Title: Plasmodium falciparum ATP-dependent RNA helicase DBP10, putative (PF3D7_0827000)

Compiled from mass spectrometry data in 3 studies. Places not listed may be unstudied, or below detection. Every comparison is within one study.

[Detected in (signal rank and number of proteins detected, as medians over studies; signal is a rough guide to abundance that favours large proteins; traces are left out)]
  cultured cells; no. 1200 of 3500 (1 study)
  gametocytes; no. 2200 of 4300 (1 study)
  asexual blood stage (Plasmodium falciparum with Homo sapiens); no. 2600 of 5900 (1 study)